# ND-B22 NADH dehydrogenase [ubiquinone] 1 beta subcomplex subunit 9, Drosophila melanogaster

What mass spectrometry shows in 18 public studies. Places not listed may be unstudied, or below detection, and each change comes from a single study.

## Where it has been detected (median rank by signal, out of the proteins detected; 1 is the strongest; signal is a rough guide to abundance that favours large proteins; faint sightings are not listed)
  flight muscle | no. 170 of 2200 (1 study)
  head | no. 400 of 5300 (3 studies, 360 to 680)
  whole body | no. 370 of 4300 (2 studies, 180 to 560)
  testis | no. 640 of 5700 (1 study)
  prepupa | no. 780 of 6900 (1 study)
  larva | no. 690 of 5100 (2 studies, 630 to 760)
  midgut | no. 700 of 1900 (2 studies, 620 to 790)
  embryo | no. 720 of 1600 (1 study)

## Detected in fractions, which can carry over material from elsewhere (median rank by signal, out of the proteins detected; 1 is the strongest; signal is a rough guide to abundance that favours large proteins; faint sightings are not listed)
  L2-4 cells, final pellet | no. 280 of 3300 (1 study)
  L2-4 cells, membranes | no. 440 of 3900 (1 study)
  Kc167 cells, nucleus | no. 560 of 3600 (1 study)
  brain, mitochondria | no. 480 of 2000 (1 study)
  embryo, nucleus | no. 970 of 3600 (1 study)
  S2 cells, lipid droplets | no. 1100 of 4100 (1 study)
  L2-4 cells, soluble nuclear extract | no. 1100 of 3800 (1 study)

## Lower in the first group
  fat body of third instar Drosophila melanogaster larvae | POLγ exonuclease-deficient mtDNA mutator vs tamas wild-type control | 1.7x (n=4)
  dissected guts of adult male Drosophila melanogaster | P. entomophila infection (16 h) vs uninfected | 1.5x (n=5)
  dissected guts of adult female Drosophila melanogaster | P. entomophila infection (16 h) vs uninfected | 2.3x (n=5)
  indirect flight muscles of adult Drosophila melanogaster | salm knockdown vs wild type | 3.1x (n=2)
  whole third instar Drosophila melanogaster larvae | POLγ exonuclease-deficient mtDNA mutator vs tamas wild-type control | 2.5x (n=4)

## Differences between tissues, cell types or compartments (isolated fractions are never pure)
  Drosophila melanogaster | jump muscle vs flight muscle | 10x lower (n=2)